**PF3D7_0522100 – Uncharacterized protein, Plasmodium falciparum**

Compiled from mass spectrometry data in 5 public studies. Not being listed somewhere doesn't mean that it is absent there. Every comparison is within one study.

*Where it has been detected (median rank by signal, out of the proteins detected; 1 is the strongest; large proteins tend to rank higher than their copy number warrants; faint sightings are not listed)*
cultured cells: no. 640 of 4100 (1 study)
stage V gametocytes: no. 1400 of 2300 (1 study)
cultured cells (Plasmodium falciparum with Homo sapiens): no. 1500 of 2500 (1 study)
gametocytes: no. 2200 of 4300 (1 study)

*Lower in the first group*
GD1 knockout vs wild type, day 3 — Plasmodium falciparum gametocytes in cultured human red blood cells — 1.5× (n=5)
GD1 knockout vs wild type, day 5 — Plasmodium falciparum gametocytes in cultured human red blood cells — 1.7× (n=5)
DPL deletion vs wild type, day 6 — Plasmodium falciparum IGP2 gametocytes in cultured human red blood cells — 2× (n=4)
DPL deletion vs wild type, day 9 — Plasmodium falciparum IGP2 gametocytes in cultured human red blood cells — 1.8× (n=4)

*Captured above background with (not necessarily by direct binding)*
PhIL1-BirA-GFP with biotin vs wild-type 3D7 with biotin — streptavidin pull-downs from Plasmodium falciparum PfPhIL1-BirA-GFP blood-stage parasites vs streptavidin pull-downs from Plasmodium falciparum 3D7 blood-stage parasites — 2.3× (n=2)
SPM3-BirA*-GFP pull-down vs parental control pull-down — streptavidin pull-downs from Plasmodium falciparum 3D7-iGP stage III gametocytes grown in human erythrocytes — 2.7× (n=3)